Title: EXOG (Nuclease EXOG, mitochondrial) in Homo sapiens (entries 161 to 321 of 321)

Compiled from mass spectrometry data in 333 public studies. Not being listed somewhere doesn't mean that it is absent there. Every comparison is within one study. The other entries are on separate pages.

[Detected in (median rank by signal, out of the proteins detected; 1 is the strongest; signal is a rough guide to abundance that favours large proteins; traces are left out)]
- SNU-C5 cells [no. 4500 of 8000 (1 study)]
- A549-hACE2 cells (Homo sapiens with Severe acute respiratory syndrome coronavirus 2) [no. 4200 of 6700 (1 study)]
- induced pluripotent stem cells [no. 4500 of 7900 (8 studies, middle half 4100 to 5200)]
- PC-3 cells [no. 4400 of 7600 (3 studies, 3500 to 4600)]
- H441 cells [no. 4500 of 7700 (2 studies, 4200 to 4800)]
- iPSC-derived neuronal cells [no. 4500 of 7600 (1 study)]
- Merkel cell carcinoma xenograft tumor (Homo sapiens with Mus musculus) [no. 5300 of 11000 (1 study)]
- neural progenitor cells [no. 4500 of 7500 (2 studies, 3900 to 5100)]
- HCT116 cells [no. 4400 of 7200 (11 studies, middle half 3900 to 4700)]
- leukemic stem/progenitor cells [no. 4600 of 7800 (1 study)]
- midbrain organoids [no. 4100 of 6300 (1 study)]
- A549-ACE2 cells (Homo sapiens with Severe acute respiratory syndrome coronavirus 2) [no. 4100 of 6300 (1 study)]
- DLD-1 cells [no. 4900 of 8900 (3 studies, 4400 to 5900)]
- pluripotent stem cells [no. 3900 of 5600 (1 study)]
- Jurkat cells [no. 4300 of 6800 (6 studies, 2700 to 5200)]
- AML cells [no. 4000 of 6000 (1 study)]
- A549-ACE2 cells [no. 4200 of 6300 (1 study)]
- synovial membrane [no. 4400 of 7000 (1 study)]
- VCaP cells [no. 4400 of 7100 (1 study)]
- U2OS cells [no. 4600 of 7700 (4 studies, 4400 to 5100)]
- T-REx-293 cells [no. 5000 of 8900 (1 study)]
- prostate cancer cells [no. 5200 of 9600 (1 study)]
- HMC3 cells [no. 4800 of 8100 (2 studies, 4300 to 5300)]
- NCI-H1975 cells [no. 4800 of 7900 (1 study)]
- HT-29 cells [no. 4700 of 7500 (1 study)]
- RC-K8 cells [no. 4800 of 7800 (1 study)]
- LS1034 cells [no. 4900 of 7900 (1 study)]
- KYSE-270 cells [no. 5000 of 8300 (1 study)]
- iPSC-derived macrophages [no. 5300 of 9100 (1 study)]
- MCF10A cells [no. 4700 of 7400 (3 studies, 4100 to 5400)]
- A375 cells [no. 4700 of 7100 (4 studies, 3800 to 5600)]
- NALM-6 cells [no. 5000 of 8100 (1 study)]
- MCF7 cells [no. 4500 of 6600 (1 study)]
- thoracic aorta [no. 4600 of 6800 (1 study)]
- PANC-1 cells [no. 5000 of 7800 (1 study)]
- kidney tubular epithelial cells [no. 5400 of 9200 (1 study)]
- HEK293 cells [no. 4900 of 7400 (12 studies, middle half 4700 to 5300)]
- renal proximal tubular epithelial cells [no. 4900 of 7500 (1 study)]
- microglia [no. 4800 of 7200 (1 study)]
- IMR-90 cells [no. 5000 of 7500 (1 study)]
- cultured breast cell line [no. 4800 of 6900 (1 study)]
- embryoid bodies [no. 4900 of 7200 (1 study)]
- SW1463 cells [no. 5400 of 8600 (1 study)]
- A549 cells (Homo sapiens with Influenza A virus) [no. 5500 of 8800 (2 studies, 5400 to 5600)]
- BLM cells [no. 5200 of 7700 (1 study)]
- renal proximal tubular epithelial cells (Homo sapiens with BK polyomavirus) [no. 5100 of 7500 (1 study)]
- urothelial cells (Homo sapiens with BK polyomavirus) [no. 5100 of 7500 (1 study)]
- SH-SY5Y cells [no. 5400 of 8400 (1 study)]
- SK-MEL-147 cells [no. 5300 of 8000 (1 study)]
- T-ALL cells [no. 5200 of 7500 (1 study)]
- MDA-MB-468 cells [no. 6300 of 11000 (1 study)]
- TT cells [no. 5500 of 8100 (1 study)]
- SK-MEL-2 cells [no. 5600 of 8000 (1 study)]
- SK-MEL-28 cells [no. 6700 of 11000 (1 study)]
- trophectoderm-like cells [no. 6000 of 8600 (1 study)]
- colorectal tumor [no. 7000 of 10000 (1 study)]

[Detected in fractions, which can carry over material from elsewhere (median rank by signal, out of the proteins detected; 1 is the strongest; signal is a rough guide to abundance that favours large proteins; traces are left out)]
- AMO-1 cells, cell surface [no. 540 of 3400 (1 study)]
- HCT116 cells, mitochondria [no. 580 of 2700 (1 study)]
- HEK293F cells, cytosol [no. 720 of 2900 (1 study)]

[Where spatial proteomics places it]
- mitochondrion [U2OS cells, NCI-H1568 cells, NCI-H1975 cells, NCI-H2009 cells, NCI-H727 cells, Flp-In 293 cells, MRC-5 cells, HFFF2 cells, fibroblasts, HEK293 cells, iNeurons, iPSC-CMs, A549 cells]

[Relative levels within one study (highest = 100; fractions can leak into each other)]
- BT-549 cells 100, HCC1954 cells 69, HCC1187 cells 51, LCC2 cells 51, down to HCC1569 cells 40
- CAL-51 cells 100, HCC38 cells 88, HCC1143 cells 75, MDA-MB-157 cells 58, down to BT-20 cells 36
- RKO cells 100, induced pluripotent stem cells 34, HT-29 cells 19
- foreskin fibroblasts 100, embryonic stem cells 67, embryoid bodies 40
- TALL-104 cells 100, A3 cells 80, MN-60 cells 76, CCRF-SB cells 71, down to NALL-1 cells 30
- HUVEC 100, iPSC-derived endothelial cells 39, induced pluripotent stem cells 31
- HuH-6 cells 100, Huh7 cells 89, HepG2 cells 85, SNU-182 cells 77, down to SNU-387 cells 12
- LNCaP cells 100, RKO cells 40, A549 cells 27, U2OS cells 18, down to HepG2 cells 4
- Huh-6 cells 100, Huh7 cells 89, HepG2 cells 84, SNU-182 cells 77, down to SNU-387 cells 12
- fractions of MDA-MB-231 cells: motile vesicles 100, blebbisomes 71, large extracellular vesicles 27

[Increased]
- human 22Rv1 prostate cancer cells vs human RWPE-1 benign prostate epithelial cells | 22Rv1 prostate cancer cells vs benign RWPE-1 cells, both in MEM | 1.7x (n=3)
- human A375 melanoma cells | CR-1-31-B (10 nM, 36 h) vs DMSO | 1.6x (n=4)
- human ASC/TERT1 adipose-derived mesenchymal stem cells carrying an empty vector | osteogenic induction for 14 days vs growth medium (day 0), mock control cells | 2.9x (n=3)
- human ASC/TERT1 adipose-derived mesenchymal stem cells carrying a control shRNA vector | osteogenic induction for 14 days vs growth medium (day 0), control shRNA cells | 3.7x (n=3)
- human bone marrow-derived mesenchymal stromal cells expanded in culture | adipogenic differentiation (14 days) vs undifferentiated | 3.4x (n=5)
- 10-week cortical organoids differentiated from human induced pluripotent stem cells vs human induced pluripotent stem cells (UCLiOO017-A-1 line) | cortical organoids (BrainPhys medium) vs undifferentiated iPSCs | 2.2x (n=3)
- cultured human cells | STM METTL3 inhibitor vs DMSO | 1.3x (n=4)
- human neocortex-derived neuroepithelial stem cell cultures | 120 days of differentiation vs undifferentiated stem cells | 3.6x (n=2)
- human GSC456 glioblastoma stem cells | YRDC knockdown vs control knockdown, both in high threonine medium | 1.6x (n=4)
- human HEK293 cells | MFN2-FLAG re-expression vs MFN2 knockout | 1.7x (n=5)
- proliferative early-passage human IMR90 lung fibroblasts | Inflachromene (5 days) vs untreated | 1.6x (n=3)
- human hiPSC-derived Ngn2-induced neurons vs human hiPSCs | Ngn2-induced neurons (18 days) vs hiPSCs | 5.8x (n=2)
- H9 human embryonic stem cells differentiating into induced neurons by NGN2 induction | day 1 vs day 0 of neuronal differentiation | 1.5x (n=2)
- H9 human embryonic stem cells differentiating into induced neurons by NGN2 induction | day 2 vs day 0 of neuronal differentiation | 1.8x (n=2)
- H9 human embryonic stem cells differentiating into induced neurons by NGN2 induction | day 4 vs day 0 of neuronal differentiation | 2.1x (n=2)
- H9 human embryonic stem cells differentiating into induced neurons by NGN2 induction | day 6 vs day 0 of neuronal differentiation | 2.1x (n=2); this study has 3 more such comparisons
- human iPSC-derived NGN2-induced glial-free excitatory neurons (igNeurons) differentiated from iPSCs | 9 days of differentiation vs undifferentiated iPSCs | 1.6x (n=3)
- human iPSC-derived NGN2-induced glial-free excitatory neurons (igNeurons) differentiated from iPSCs | day 15 vs day 9 of differentiation | 1.7x (n=3)
- human iPSC-derived NGN2-induced glial-free excitatory neurons (igNeurons) differentiated from iPSCs | day 40 neurons vs undifferentiated iPSCs | 4.1x (n=3)
- human iPSC-derived cells carrying doxycycline-inducible NGN2, cultured feeder-free | day 14 of neuronal induction vs undifferentiated iPSCs | 2x (n=3)
- human iPSC-derived cardiomyocytes | day 60 vs day 5 of maturation, cTnC D65A mutant | 3.7x (n=3)
- human induced pluripotent stem cells differentiated into keratinocytes in culture | passage 0 vs day 17 of differentiation | 1.7x (n=5)
- human KOLF2.1J iPSCs differentiated into neurons in culture | day 7 of neuronal differentiation vs undifferentiated iPSCs | 1.6x (n=5)
- human KOLF2.1J iPSCs differentiated into neurons in culture | day 10 of neuronal differentiation vs undifferentiated iPSCs | 1.6x (n=5)
- human KOLF2.1J iPSCs differentiated into neurons in culture | day 21 of neuronal differentiation vs undifferentiated iPSCs | 2.1x (n=5)
- human KOLF2.1J iPSCs differentiated into neurons in culture | day 28 of neuronal differentiation vs undifferentiated iPSCs | 2.9x (n=5)
- human Ff-I01 iPSCs differentiated into hepatocyte-like cells in 2D culture | day 17 of differentiation vs day 0 iPSCs | 2.5x (n=2)
- immortalized human KM155C25 skeletal muscle satellite cells | differentiation day 3 (72 h) vs proliferating myoblasts (day -1) | 1.3x (n=3)
- immortalized human KM155C25 skeletal muscle satellite cells | differentiation day 4 (96 h) vs proliferating myoblasts (day -1) | 1.4x (n=3)
- liver tissue from patients with hepatocellular carcinoma | hepatocellular carcinoma tumor vs adjacent non-tumor tissue | 2.5x (n=124)
- immune cell-depleted cell pellets (tumor, hepatocyte and stromal cells) from liver tissue of patients with hepatocellular carcinoma | hepatocellular carcinoma tumor vs adjacent non-tumorous liver | 2.8x (n=29)
- human LNCaP prostate cancer cells vs human RWPE-1 benign prostate epithelial cells | LNCaP prostate cancer cells vs benign RWPE-1 cells, both in MEM | 3.5x (n=3)
- human LNCaP cells | compound T (48 h) vs DMSO | 1.5x (n=3)
- cytosolic fraction of human MB135 myoblasts with inducible PABPN1 Ala16 | doxycycline-induced expanded PABPN1 (Ala16) vs vehicle | 1.6x (n=3)
- human MCF7 breast cancer cells | tamoxifen-resistant (TAMR) vs parental, both serum-starved and unstimulated | 1.8x (n=3)
- human MCF7 breast cancer cells | long-term estrogen-deprived (LTED) cells in their own estrogen-free medium vs parental cells in normal medium | 3.1x (n=3)
- human MCF7 breast cancer cells | long-term estrogen deprivation vs parental regular medium | 2.7x (n=3)
- human PC3 prostate cancer cells vs human RWPE-1 benign prostate epithelial cells | PC3 prostate cancer cells vs benign RWPE-1 cells, both in MEM | 1.7x (n=3)
- human RC-K8 lymphoma cell clones | ZNF217 knockout vs wild type | 1.3x (n=4)
- human ReNcell neural stem cells differentiated into neurons | day 8 vs day 0 of neuronal induction, 2D culture | 1.4x (n=2)
- human ReNcell neural stem cells differentiated into neurons | day 18 vs day 0 of neuronal induction, 2D culture | 2.3x (n=2)
- human ReNcell neural stem cells differentiated into neurons | day 18 vs day 0 of neuronal induction, 3D culture | 1.5x (n=2)
- human RPE1 cells arrested in G1 with palbociclib | palbociclib alone (enlarged) vs palbociclib plus Torin1 for 6 days | 1.4x (n=3)
- human SEM B-cell acute lymphoblastic leukemia cells carrying an auxin-inducible degron on CTCF | CTCF degradation by IAA (48 h) vs untreated | 1.5x (n=3)
- human SH-SY5Y neuroblastoma cells | differentiated vs undifferentiated, wild type | 3.2x (n=3)
- human SH-SY5Y neuroblastoma cells | differentiation for 10 days vs undifferentiated, wild type | 1.9x (n=3)
- human SUM159 breast cancer cells | MZ1-resistant vs parental | 1.6x (n=4)
- PMA-differentiated human THP-1 macrophages vs human THP-1 cells | PMA-differentiated M0 macrophages vs undifferentiated THP-1 monocytes | 2.2x (n=3)
- human U937 promonocytic cells | DON vs untreated | 1.3x (n=3)
- human U937 promonocytic cells | DON plus prostratin vs untreated | 1.5x (n=3)
- human UM-Chor1 chordoma cells expressing Cas9 | TBXT-inhibiting DARPin D4 vs control DARPin E3_5, both with non-targeting sgRNA | 1.6x (n=3)

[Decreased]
- primary B cells isolated from human peripheral blood and cultured | EBV infection (2 days) vs uninfected | 1.4x (n=3)
- primary B cells isolated from human peripheral blood and cultured | EBV infection (4 days) vs uninfected | 2x (n=3)
- primary B cells isolated from human peripheral blood and cultured | EBV infection (7 days) vs uninfected | 1.7x (n=3)
- primary B cells isolated from human peripheral blood and cultured | EBV infection (14 days) vs uninfected | 1.5x (n=3)
- engineered cardiac microtissues from human embryonic stem cell-derived cardiomyocytes and fibroblasts | hESC-macrophage engraftment vs no macrophages, day 3 | 1.8x (n=7)
- embryoid bodies differentiated from human HS980 embryonic stem cells vs human HS980 embryonic stem cells | embryoid body differentiation vs undifferentiated stem cells | 1.7x (n=3)
- crude chromatin fraction of human HEK293 cells | heat shock vs control | 1.6x (n=3)
- human HEK293 cells | MFN2 knockout vs wild type | 1.7x (n=5)
- human HEK cells with inducible His-tagged SPG7 | doxycycline-induced SPG7 E409Q vs uninduced (DMSO) | 1.9x (n=5)
- human HEK293T cells | chronic heat stress 39 °C for 1 day vs 37 °C, wild type | 2.4x (n=3)
- human HEK293T cells | chronic heat stress 39 °C for 4 days vs 37 °C, wild type | 2x (n=3)
- human HEK293T cells | chronic heat stress 39 °C for 1 day vs 37 °C, Hsp90α knockout | 2.6x (n=3)
- human HEK293T cells | chronic heat stress 39 °C for 4 days vs 37 °C, Hsp90α knockout | 7x (n=3)
- human HEK293T cells | chronic heat stress 39 °C for 4 days vs 37 °C, Hsp90β knockout | 1.7x (n=3)
- human HEK293T cells | DMAC1 knockout vs wild type | 1.6x (n=3)
- CD34-positive hematopoietic stem cells from mobilized peripheral blood of healthy donors, expanded in vitro | 14 days on 2D polystyrene vs day 0 | 1.8x (n=4)
- CD34-positive hematopoietic stem cells from mobilized peripheral blood of healthy donors, expanded in vitro | 14 days on 3D PDMS scaffolds vs day 0 | 2.1x (n=4)
- human Huh7 hepatoma cells | SARS-CoV infection (48 h) vs mock | 1.5x (n=3)
- human induced pluripotent stem cells 201B7 vs human dermal fibroblasts HDF1388 in culture | iPSC 201B7 vs parental dermal fibroblasts | 3.4x (n=3)
- human induced pluripotent stem cells differentiated into keratinocytes in culture | day 17 of differentiation vs day 0 | 2.1x (n=5)
- left ventricular myocardial tissue of human adults | aortic valve stenosis vs mitral valve regurgitation | 1.5x (n=17)
- human MDA-MB-231 triple-negative breast cancer cells | TR-57 (150 nM, 48 h) vs DMSO vehicle | 1.7x (n=11)
- human MDA-MB-231 triple-negative breast cancer cells | radioresistant vs parental (radiosensitive) | 2x (n=3)

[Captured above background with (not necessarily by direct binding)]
- anti-FLAG pull-downs from human HEK293 cells | FLAG-SFXN4 pull-down vs control pull-down | 2.2x (n=3)
- anti-His pull-downs from human HEK293T Flp-In T-REx cells after DSP cross-linking and digitonin lysis | AFG3L2-His pull-down vs cells without His-tagged bait | 11x (n=4)
- anti-His pull-downs from human HEK293T Flp-In T-REx cells after DSP cross-linking and digitonin lysis | AFG3L2 E408Q-His pull-down vs cells without His-tagged bait | 6.6x (n=4)
- anti-GFP pull-downs from human MDA-MB-231 breast cancer cells stably expressing GFP or GFP-PRICKLE1 | GFP-PRICKLE1 pull-down vs GFP alone | quantified only in GFP-PRICKLE1 (n=2)
- GFP-Trap pull-downs from transfected human RPE-1 cells | LAMTOR1-GFP pull-down vs GFP alone, in USP32 wild-type cells | 6.8x (n=3)

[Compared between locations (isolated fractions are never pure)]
- extracellular vesicles isolated by density gradient from postmortem brain tissue of individuals with Alzheimer's disease | density fraction 7 (mitochondria-enriched EVs) vs fraction 4 (endo-lysosomal-enriched EVs) | 5.9x higher (n=8)
- Homo sapiens CD4+ T cells | membrane/organelle fraction vs cytosol, resting cells | 6.9x higher (n=3)
- Homo sapiens | foreskin fibroblasts vs HS980 embryonic stem cells | 1.4x higher (n=3)
- Homo sapiens foreskin fibroblasts | nuclear vs cytoplasmic fraction, mock-infected | 1.8x higher (n=3)
- Homo sapiens | HepG2 cells vs PH5CH hepatocytes | 4.5x higher (n=3)
- Homo sapiens | HLE cells vs PH5CH hepatocytes | 4.2x higher (n=3)
- Homo sapiens | HUVECs vs iPSCs | 3.3x higher (n=3)
- sorted cells of the IDH1-mutant astrocytoma-derived line LGG275 after growth factor withdrawal | CD44-negative GLAST-negative oligodendrocyte-like cells vs CD44-positive GLAST-positive astrocyte-like cells | 1.6x lower (n=3)
- extracellular vesicles from human MDA-MB-231 breast cancer cells | MoVes vs small EVs | quantified only in MoVes (n=3)
- Homo sapiens | hSYN1::dTomato+ neurons vs SOX2::EGFP+ progenitors at day 60 | 1.5x higher (n=3)
- Homo sapiens | hSYN1::dTomato+ neurons vs SOX2::EGFP+ progenitors at day 90 | 1.4x higher (n=3)
- Homo sapiens | RKO cells vs iPSCs | 2.9x higher (n=3)